Human iPSC-derived motor neurons: last versus first time point of differentiation [1-231 of 462]

Human induced pluripotent stem cells were differentiated into spinal motor neurons with small-molecule patterning and sampled over a time course. This comparison sets the last sampled time point against the first, when cells are still close to the pluripotent state. The exact days of sampling are not stated.

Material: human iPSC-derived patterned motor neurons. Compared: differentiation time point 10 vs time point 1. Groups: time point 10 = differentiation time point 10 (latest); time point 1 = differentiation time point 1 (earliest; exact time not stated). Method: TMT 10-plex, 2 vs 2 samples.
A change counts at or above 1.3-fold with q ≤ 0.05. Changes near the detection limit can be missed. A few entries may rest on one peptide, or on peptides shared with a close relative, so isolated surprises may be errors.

Of 3516 proteins tested, 246 were higher and 216 lower in “time point 10” than in “time point 1”.

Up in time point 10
Symbol	Accession	Name	Fold	Consistent replicates
MAPT	P10636	Microtubule-associated protein tau	31-fold	2/2
NEFL	P07196	Neurofilament light polypeptide	30-fold	2/2
TMSB10	P63313	Thymosin beta-10	24-fold	2/2
INA	Q16352	Alpha-internexin	24-fold	2/2
PPARD	Q03181	Peroxisome proliferator-activated receptor delta	23-fold	2/2
SRGAP3	O43295	SLIT-ROBO Rho GTPase-activating protein 3	22-fold	2/2
NEFM	P07197	Neurofilament medium polypeptide	22-fold	2/2
ELAVL3	Q14576	ELAV-like protein 3	18-fold	2/2
STMN2	Q93045	Stathmin-2	18-fold	2/2
CFB	P00751	Complement factor B	18-fold	2/2
MAP6	Q96JE9	Microtubule-associated protein 6	17-fold	2/2
NCAM1	P13591	Neural cell adhesion molecule 1	16-fold	2/2
ISLR2	Q6UXK2	Immunoglobulin superfamily containing leucine-rich repeat protein 2	15-fold	2/2
SNCG	O76070	Gamma-synuclein	15-fold	2/2
EPB41L1	Q9H4G0	Band 4.1-like protein 1	14-fold	2/2
DCX	O43602	Neuronal migration protein doublecortin	14-fold	2/2
SNAP25	P60880	Synaptosomal-associated protein 25	13-fold	2/2
MAPRE3	Q9UPY8	Microtubule-associated protein RP/EB family member 3	13-fold	2/2
PCSK1N	Q9UHG2	ProSAAS	13-fold	2/2
SPOCK1	Q08629	Testican-1	13-fold	2/2
MAP2	P11137	Microtubule-associated protein 2	13-fold	2/2
RUFY3	Q7L099	Protein RUFY3	13-fold	2/2
RHOB	P62745	Rho-related GTP-binding protein RhoB	13-fold	2/2
SEPTIN5	Q99719	Septin-5	12-fold	2/2
AKR1C1	Q04828	Aldo-keto reductase family 1 member C1	12-fold	2/2
PBX3	P40426	Pre-B-cell leukemia transcription factor 3	12-fold	2/2
CLCN3	P51790	H(+)/Cl(-) exchange transporter 3	12-fold	2/2
P2RX3	P56373	P2X purinoceptor 3	11-fold	2/2
GAP43	P17677	Neuromodulin	11-fold	2/2
SNAP91	O60641	Clathrin coat assembly protein AP180	11-fold	2/2
PPP3CB	P16298	Serine/threonine-protein phosphatase 2B catalytic subunit beta isoform	11-fold	2/2
DPYSL4	O14531	Dihydropyrimidinase-related protein 4	11-fold	2/2
REM2	Q8IYK8	GTP-binding protein REM 2	11-fold	2/2
CD47	Q08722	Leukocyte surface antigen CD47	11-fold	2/2
TPPP3	Q9BW30	Tubulin polymerization-promoting protein family member 3	11-fold	2/2
SYT11	Q9BT88	Synaptotagmin-11	10-fold	2/2
MEIS2	O14770	Homeobox protein Meis2	10-fold	2/2
GNG2	P59768	Guanine nucleotide-binding protein G(I)/G(S)/G(O) subunit gamma-2	10-fold	2/2
TSC22D3	Q99576	TSC22 domain family protein 3	10-fold	2/2
GFRA1	P56159	GDNF family receptor alpha-1	10-fold	2/2
CNRIP1	Q96F85	CB1 cannabinoid receptor-interacting protein 1	10-fold	2/2
SEZ6L2	Q6UXD5	Seizure 6-like protein 2	9.9-fold	2/2
GNAO1	P09471	Guanine nucleotide-binding protein G(o) subunit alpha	9.8-fold	2/2
TUBB4A	P04350	Tubulin beta-4A chain	9.7-fold	2/2
TOM1L2	Q6ZVM7	TOM1-like protein 2	9.7-fold	2/2
GPRIN1	Q7Z2K8	G protein-regulated inducer of neurite outgrowth 1	9.6-fold	2/2
MDN1	Q9NU22	Midasin	9.6-fold	2/2
ATP6V1G2	O95670	V-type proton ATPase subunit G 2	9.5-fold	2/2
TUBB3	Q13509	Tubulin beta-3 chain	9.4-fold	2/2
ALDH1A1	P00352	Aldehyde dehydrogenase 1A1	9.4-fold	2/2
ACTL6B	O94805	Actin-like protein 6B	9.2-fold	2/2
CD5L	O43866	CD5 antigen-like	9.1-fold	2/2
SACS	Q9NZJ4	Sacsin	8.8-fold	2/2
EEF1A2	Q05639	Elongation factor 1-alpha 2	8.7-fold	2/2
CFI	P05156	Complement factor I	8.7-fold	2/2
L1CAM	P32004	Neural cell adhesion molecule L1	8.6-fold	2/2
NOVA1	P51513	RNA-binding protein Nova-1	8.6-fold	2/2
HSPA12A	O43301	Heat shock 70 kDa protein 12A	8.4-fold	2/2
NAPB	Q9H115	Beta-soluble NSF attachment protein	8.3-fold	2/2
CAT	P04040	Catalase	8.3-fold	2/2
ATL1	Q8WXF7	Atlastin-1	8.3-fold	2/2
TAGLN3	Q9UI15	Transgelin-3	8.2-fold	2/2
RBP1	P09455	Retinol-binding protein 1	8.1-fold	2/2
TSPAN7	P41732	Tetraspanin-7	8.1-fold	2/2
TMOD2	Q9NZR1	Tropomodulin-2	8.1-fold	2/2
ATP1A3	P13637	Sodium/potassium-transporting ATPase subunit alpha-3	7.9-fold	2/2
ITFG1	Q8TB96	T-cell immunomodulatory protein	7.8-fold	2/2
PALM	O75781	Paralemmin-1	7.7-fold	2/2
HOXB5	P09067	Homeobox protein Hox-B5	7.7-fold	2/2
DCLK1	O15075	Serine/threonine-protein kinase DCLK1	7.6-fold	2/2
ATAT1	Q5SQI0	Alpha-tubulin N-acetyltransferase 1	7.5-fold	2/2
MAPRE2	Q15555	Microtubule-associated protein RP/EB family member 2	7.5-fold	2/2
BDNF	P23560	Neurotrophic factor BDNF precursor form	7.4-fold	2/2
NCALD	P61601	Neurocalcin-delta	7.3-fold	2/2
CRMP1	Q14194	Dihydropyrimidinase-related protein 1	7.2-fold	2/2
SEPTIN6	Q14141	Septin-6	7.1-fold	2/2
LSAMP	Q13449	Limbic system-associated membrane protein	7.1-fold	2/2
MAP1B	P46821	Microtubule-associated protein 1B	6.9-fold	2/2
ODC1	P11926	Ornithine decarboxylase	6.9-fold	2/2
STXBP1	P61764	Syntaxin-binding protein 1	6.8-fold	2/2
PDXP	Q96GD0	Chronophin	6.6-fold	2/2
DPYSL5	Q9BPU6	Dihydropyrimidinase-related protein 5	6.6-fold	2/2
CTNNA2	P26232	Catenin alpha-2	6.6-fold	2/2
GDAP1	Q8TB36	Ganglioside-induced differentiation-associated protein 1	6.6-fold	2/2
CRIP2	P52943	Cysteine-rich protein 2	6.6-fold	2/2
GDI1	P31150	Rab GDP dissociation inhibitor alpha	6.5-fold	2/2
VGF	O15240	Neurosecretory protein VGF	6.2-fold	2/2
TSPYL2	Q9H2G4	Testis-specific Y-encoded-like protein 2	6.1-fold	2/2
STX1B	P61266	Syntaxin-1B	6.1-fold	2/2
EPM2AIP1	Q7L775	EPM2A-interacting protein 1	6.1-fold	2/2
SEPTIN3	Q9UH03	Neuronal-specific septin-3	6.1-fold	2/2
PHYHIPL	Q96FC7	Phytanoyl-CoA hydroxylase-interacting protein-like	6-fold	2/2
GSK3B	P49841	Glycogen synthase kinase-3 beta	5.9-fold	2/2
DPYSL2	Q16555	Dihydropyrimidinase-related protein 2	5.9-fold	2/2
GPHN	Q9NQX3	Gephyrin	5.8-fold	2/2
GPC2	Q8N158	Glypican-2	5.8-fold	2/2
WASF1	Q92558	Actin-binding protein WASF1	5.7-fold	2/2
CRABP1	P29762	Cellular retinoic acid-binding protein 1	5.7-fold	2/2
CADPS	Q9ULU8	Calcium-dependent secretion activator 1	5.5-fold	2/2
ELAVL2	Q12926	ELAV-like protein 2	5.5-fold	2/2
KIF21A	Q7Z4S6	Kinesin-like protein KIF21A	5.5-fold	2/2
FMR1	Q06787	Fragile X messenger ribonucleoprotein 1	5.4-fold	2/2
SARM1	Q6SZW1	NAD(+) hydrolase SARM1	5.4-fold	2/2
KIF5C	O60282	Kinesin heavy chain isoform 5C	5.3-fold	2/2
HP1BP3	Q5SSJ5	Heterochromatin protein 1-binding protein 3	5.2-fold	2/2
SYNJ1	O43426	Synaptojanin-1	5.1-fold	2/2
ELAVL4	P26378	ELAV-like protein 4	5.1-fold	2/2
TRIO	O75962	Triple functional domain protein	5.1-fold	2/2
STX12	Q86Y82	Syntaxin-12	5-fold	2/2
PRPH	P41219	Peripherin	5-fold	2/2
BIN1	O00499	Myc box-dependent-interacting protein 1	5-fold	2/2
ENO2	P09104	Gamma-enolase	5-fold	2/2
ZC2HC1A	Q96GY0	Zinc finger C2HC domain-containing protein 1A	4.9-fold	2/2
PLEKHA6	Q9Y2H5	Pleckstrin homology domain-containing family A member 6	4.9-fold	2/2
MYO5A	Q9Y4I1	Unconventional myosin-Va	4.9-fold	2/2
RTN4	Q9NQC3	Reticulon-4	4.8-fold	2/2

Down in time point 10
Symbol	Accession	Name	Fold	Consistent replicates
CYP2S1	Q96SQ9	Cytochrome P450 2S1	9.7-fold	2/2
DNMT3B	Q9UBC3	DNA (cytosine-5)-methyltransferase 3B	8.6-fold	2/2
CLDN6	P56747	Claudin-6	8.3-fold	2/2
L1TD1	Q5T7N2	LINE-1 type transposase domain-containing protein 1	7.7-fold	2/2
PAWR	Q96IZ0	PRKC apoptosis WT1 regulator protein	7.1-fold	2/2
PYCARD	Q9ULZ3	Apoptosis-associated speck-like protein containing a CARD	6.8-fold	2/2
YBX3	P16989	Y-box-binding protein 3	6.7-fold	2/2
POU5F1	Q01860	POU domain, class 5, transcription factor 1	6.7-fold	2/2
AIF1L	Q9BQI0	Allograft inflammatory factor 1-like	6.6-fold	2/2
PODXL	O00592	Podocalyxin	6.6-fold	2/2
VSNL1	P62760	Visinin-like protein 1	6.5-fold	2/2
S100A11	P31949	Protein S100-A11	6.4-fold	2/2
UGP2	Q16851	UTP--glucose-1-phosphate uridylyltransferase	6.3-fold	2/2
MT-CO2	P00403	Cytochrome c oxidase subunit 2	5.9-fold	2/2
LDHA	P00338	L-lactate dehydrogenase A chain	5.8-fold	2/2
PTMA	P06454	Prothymosin alpha	5.4-fold	2/2
SNRPB2	P08579	U2 small nuclear ribonucleoprotein B''	5.2-fold	2/2
SOX2	P48431	Transcription factor SOX-2	5.1-fold	2/2
TAGLN	Q01995	Transgelin	5-fold	2/2
KPNA2	P52292	Importin subunit alpha-1	5-fold	2/2
THY1	P04216	Thy-1 membrane glycoprotein	4.9-fold	2/2
DPPA4	Q7L190	Developmental pluripotency-associated protein 4	4.8-fold	2/2
NASP	P49321	Nuclear autoantigenic sperm protein	4.8-fold	2/2
UBE2G1	P62253	Ubiquitin-conjugating enzyme E2 G1	4.7-fold	2/2
CDC123	O75794	Translation initiation factor eIF2 assembly protein	4.7-fold	2/2
AASS	Q9UDR5	Alpha-aminoadipic semialdehyde synthase, mitochondrial	4.5-fold	2/2
TJP2	Q9UDY2	Tight junction protein 2	4.5-fold	2/2
SCD	O00767	Stearoyl-CoA desaturase	4.5-fold	2/2
SLC7A5	Q01650	Large neutral amino acids transporter small subunit 1	4.4-fold	2/2
AK4	P27144	Adenylate kinase 4, mitochondrial	4.4-fold	2/2
RPL6	Q02878	Large ribosomal subunit protein eL6	4.3-fold	2/2
CKS1B	P61024	Cyclin-dependent kinases regulatory subunit 1	4.3-fold	2/2
STXBP2	Q15833	Syntaxin-binding protein 2	4.3-fold	2/2
GJA1	P17302	Gap junction alpha-1 protein	4.2-fold	2/2
RPS19	P39019	Small ribosomal subunit protein eS19	4.2-fold	2/2
TPM2	P07951	Tropomyosin beta chain	4.1-fold	2/2
EZR	P15311	Ezrin	4-fold	2/2
RPS25	P62851	Small ribosomal subunit protein eS25	4-fold	2/2
CTSC	P53634	Dipeptidyl peptidase 1	3.9-fold	2/2
SERBP1	Q8NC51	SERPINE1 mRNA-binding protein 1	3.8-fold	2/2
NDUFA4	O00483	Cytochrome c oxidase subunit NDUFA4	3.8-fold	2/2
SCPEP1	Q9HB40	Retinoid-inducible serine carboxypeptidase	3.8-fold	2/2
SNRPA	P09012	U1 small nuclear ribonucleoprotein A	3.7-fold	2/2
PGM1	P36871	Phosphoglucomutase-1	3.7-fold	2/2
RPS18	P62269	Small ribosomal subunit protein uS13	3.7-fold	2/2
NCL	P19338	Nucleolin	3.7-fold	2/2
APRT	P07741	Adenine phosphoribosyltransferase	3.7-fold	2/2
TOP2A	P11388	DNA topoisomerase 2-alpha	3.7-fold	2/2
SLC16A1	P53985	Monocarboxylate transporter 1	3.7-fold	2/2
RPLP1	P05386	Large ribosomal subunit protein P1	3.6-fold	2/2
F11R	Q9Y624	Junctional adhesion molecule A	3.6-fold	2/2
COX6C	P09669	Cytochrome c oxidase subunit 6C	3.6-fold	2/2
RPLP0	P05388	Large ribosomal subunit protein uL10	3.6-fold	2/2
NOB1	Q9ULX3	RNA-binding protein NOB1	3.6-fold	2/2
DDX21	Q9NR30	Nucleolar RNA helicase 2	3.6-fold	2/2
GFPT2	O94808	Glutamine--fructose-6-phosphate aminotransferase [isomerizing] 2	3.6-fold	2/2
H4C1	P62805	Histone H4	3.6-fold	2/2
RPS9	P46781	Small ribosomal subunit protein uS4	3.6-fold	2/2
PRDX6	P30041	Peroxiredoxin-6	3.5-fold	2/2
ADI1	Q9BV57	Acireductone dioxygenase	3.5-fold	2/2
BRIX1	Q8TDN6	Ribosome biogenesis protein BRX1 homolog	3.5-fold	2/2
RSU1	Q15404	Ras suppressor protein 1	3.5-fold	2/2
APOE	P02649	Apolipoprotein E	3.5-fold	2/2
BTF3	P20290	Transcription factor BTF3	3.5-fold	2/2
EPCAM	P16422	Epithelial cell adhesion molecule	3.4-fold	2/2
FAU	P62861	Ubiquitin-like FUBI-ribosomal protein eS30 fusion protein	3.4-fold	2/2
CDK1	P06493	Cyclin-dependent kinase 1	3.4-fold	2/2
BCCIP	Q9P287	BRCA2 and CDKN1A-interacting protein	3.3-fold	2/2
GPC4	O75487	Glypican-4	3.3-fold	2/2
CALD1	Q05682	Caldesmon	3.3-fold	2/2
HSPB1	P04792	Heat shock protein beta-1	3.3-fold	2/2
PCNA	P12004	Proliferating cell nuclear antigen	3.3-fold	2/2
CBR1	P16152	Carbonyl reductase [NADPH] 1	3.3-fold	2/2
BSG	P35613	Basigin	3.3-fold	2/2
NOLC1	Q14978	Nucleolar and coiled-body phosphoprotein 1	3.3-fold	2/2
RPS3	P23396	Small ribosomal subunit protein uS3	3.2-fold	2/2
CBS	P0DN79	Cystathionine beta-synthase-like protein	3.2-fold	2/2
PPIB	P23284	Peptidyl-prolyl cis-trans isomerase B	3.2-fold	2/2
CHMP2B	Q9UQN3	Charged multivesicular body protein 2b	3.2-fold	2/2
TPM1	P09493	Tropomyosin alpha-1 chain	3.1-fold	2/2
CGN	Q9P2M7	Cingulin	3.1-fold	2/2
RPL7	P18124	Large ribosomal subunit protein uL30	3.1-fold	2/2
ZC3H15	Q8WU90	Zinc finger CCCH domain-containing protein 15	3.1-fold	2/2
ANXA11	P50995	Annexin A11	3.1-fold	2/2
RPS15A	P62244	Small ribosomal subunit protein uS8	3.1-fold	2/2
RPL12	P30050	Large ribosomal subunit protein uL11	3-fold	2/2
LYAR	Q9NX58	Cell growth-regulating nucleolar protein	3-fold	2/2
SET	Q01105	Protein SET	3-fold	2/2
S100A13	Q99584	Protein S100-A13	3-fold	2/2
FLNA	P21333	Filamin-A	3-fold	2/2
NHERF1	O14745	Na(+)/H(+) exchange regulatory cofactor NHE-RF1	3-fold	2/2
NACA	E9PAV3	Nascent polypeptide-associated complex subunit alpha, muscle-specific form	2.9-fold	2/2
SUMO1	P63165	Small ubiquitin-related modifier 1	2.9-fold	2/2
FEN1	P39748	Flap endonuclease 1	2.9-fold	2/2
RPL13A	P40429	Large ribosomal subunit protein uL13	2.9-fold	2/2
PSME3	P61289	Proteasome activator complex subunit 3	2.9-fold	2/2
DUT	P33316	Deoxyuridine 5'-triphosphate nucleotidohydrolase, mitochondrial	2.9-fold	2/2
STK26	Q9P289	Serine/threonine-protein kinase 26	2.9-fold	2/2
EIF1AX	P47813	Eukaryotic translation initiation factor 1A, X-chromosomal	2.9-fold	2/2
MCM2	P49736	DNA replication licensing factor MCM2	2.8-fold	2/2
RCC2	Q9P258	Protein RCC2	2.8-fold	2/2
VCL	P18206	Vinculin	2.8-fold	2/2
ALPL	P05186	Alkaline phosphatase, tissue-nonspecific isozyme	2.8-fold	2/2
NME2	P22392	Nucleoside diphosphate kinase B	2.8-fold	2/2
RPS13	P62277	Small ribosomal subunit protein uS15	2.8-fold	2/2
IQGAP1	P46940	Ras GTPase-activating-like protein IQGAP1	2.8-fold	2/2
MCM7	P33993	DNA replication licensing factor MCM7	2.8-fold	2/2
RPS10	P46783	Small ribosomal subunit protein eS10	2.8-fold	2/2
COX7A2	P14406	Cytochrome c oxidase subunit 7A2, mitochondrial	2.8-fold	2/2
RPL36	Q9Y3U8	Large ribosomal subunit protein eL36	2.8-fold	2/2
TPM4	P67936	Tropomyosin alpha-4 chain	2.8-fold	2/2
PTBP1	P26599	Polypyrimidine tract-binding protein 1	2.8-fold	2/2
SAR1A	Q9NR31	Small COPII coat GTPase SAR1A	2.7-fold	2/2
HMGA1	P17096	High mobility group protein HMG-I/HMG-Y	2.7-fold	2/2
RPL9	P32969	Large ribosomal subunit protein uL6	2.7-fold	2/2

Axonal and cytoskeletal neuronal proteins dominate the increases, including tau, neurofilaments, alpha-internexin, stathmin-2, doublecortin and SNAP25. Decreases include pluripotency proteins (POU5F1, SOX2, DPPA4, L1TD1, DNMT3B), epithelial junction proteins such as claudin-6 and JAM-A, and the glycolytic enzyme LDHA.